BMAL1 co-immunoprecipitation from mouse liver nucleoli at ZT8, compared with IgG control

Although BMAL1 is best known as a circadian transcription factor acting with CLOCK, it also localizes to the nucleolus, where ribosomal RNA is made and processed. Here endogenous BMAL1 was pulled down from nucleolar fractions of wild-type mouse livers harvested at ZT8. The comparison is a rabbit IgG pull-down from pooled nucleoplasmic and nucleolar material. NOP58 and NOP56 are core proteins of box C/D small nucleolar ribonucleoproteins, which guide pre-rRNA processing and methylation.

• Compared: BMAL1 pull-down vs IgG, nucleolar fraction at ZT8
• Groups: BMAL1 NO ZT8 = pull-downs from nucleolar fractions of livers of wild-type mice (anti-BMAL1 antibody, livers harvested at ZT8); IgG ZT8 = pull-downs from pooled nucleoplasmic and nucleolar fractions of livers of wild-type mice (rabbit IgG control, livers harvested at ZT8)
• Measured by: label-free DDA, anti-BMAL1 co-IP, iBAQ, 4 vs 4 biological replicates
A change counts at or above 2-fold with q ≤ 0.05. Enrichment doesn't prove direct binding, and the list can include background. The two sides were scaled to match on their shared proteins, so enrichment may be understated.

Of 900 proteins compared, 33 were enriched.

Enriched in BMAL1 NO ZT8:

| symbol | name | fold change | consistent replicates |
| --- | --- | --- | --- |
| Bmal1 | Basic helix-loop-helix ARNT-like protein 1 | 1800× | 4/4 |
| Clock | Circadian locomoter output cycles protein kaput | 89× | 4/4 |
| Ilkap | Integrin-linked kinase-associated serine/threonine phosphatase 2C | 23× | 4/4 |
| Tmem102 | Transmembrane protein 102 | 13× | 4/4 |
| Dock7 | Dedicator of cytokinesis protein 7 | 9.8× | 4/4 |
| Dctn2 | Dynactin subunit 2 | 7.3× | 4/4 |
| Itprid2 | Protein ITPRID2 | 6× | 4/4 |
| Cracr2b | EF-hand calcium-binding domain-containing protein 4A | 5.5× | 4/4 |
| Gpx4 | Phospholipid hydroperoxide glutathione peroxidase GPX4 | 5.5× | 4/4 |
| Ppa2 | Inorganic pyrophosphatase 2, mitochondrial | 5.1× | 4/4 |
| Zbtb20 | Zinc finger and BTB domain-containing protein 20 | 5× | 4/4 |
| Nhp2 | H/ACA ribonucleoprotein complex subunit 2 | 4× | 4/4 |
| Slc39a7 | Zinc transporter SLC39A7 | 3.8× | 4/4 |
| Ndufa7 | NADH dehydrogenase [ubiquinone] 1 alpha subcomplex subunit 7 | 3.6× | 3/3 |
| Asgr1 | Asialoglycoprotein receptor 1 | 3.4× | 4/4 |
| Clpx | ATP-dependent clpX-like chaperone, mitochondrial | 2.8× | 3/3 |
| Copg1 | Coatomer subunit gamma-1 | 2.8× | 4/4 |
| Nop58 | Nucleolar protein 58 | 2.7× | 4/4 |
| Sec31b | Protein transport protein Sec31B | 2.6× | 4/4 |
| Tpm3-rs7 | Protein Tpm3-rs7 | 2.4× | 4/4 |
| Ddx21 | Nucleolar RNA helicase 2 | 2.3× | 4/4 |
| Flnb | Filamin-B | 2.2× | 4/4 |
| Nop56 | Nucleolar protein 56 | 2.2× | 4/4 |
| Idh3g | Isocitrate dehydrogenase [NAD] subunit gamma 1, mitochondrial | 2× | 4/4 |

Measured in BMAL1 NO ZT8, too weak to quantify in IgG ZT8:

| symbol | protein name | replicates detected |
| --- | --- | --- |
| Pigx | GPI alpha-1,4-mannosyltransferase I, stabilizing subunit | 4/4 |
| Lrch3 | DISP complex protein LRCH3 | 4/4 |
| Abhd16a | Phosphatidylserine lipase ABHD16A | 4/4 |
| Col6a1 | Collagen alpha-1(VI) chain | 4/4 |
| Pisd | Phosphatidylserine decarboxylase proenzyme, mitochondrial | 4/4 |
| Col6a3 | Protein Col6a3 | 4/4 |
| Ralgapa1 | Ral GTPase-activating protein subunit alpha-1 | 4/4 |
| Abcb10 | ATP-binding cassette sub-family B member 10, mitochondrial | 4/4 |
| Rnf213 | E3 ubiquitin-protein ligase RNF213 | 4/4 |

Besides CLOCK, the enriched proteins include the box C/D snoRNP core proteins NOP58 and NOP56, the H/ACA snoRNP subunit NHP2 and the nucleolar helicase DDX21, all linked to ribosome biogenesis. Their enrichment is modest, roughly two- to fourfold. Mitochondrial and secretory-pathway proteins also appear, which likely reflects the limited purity of a liver nucleolar preparation.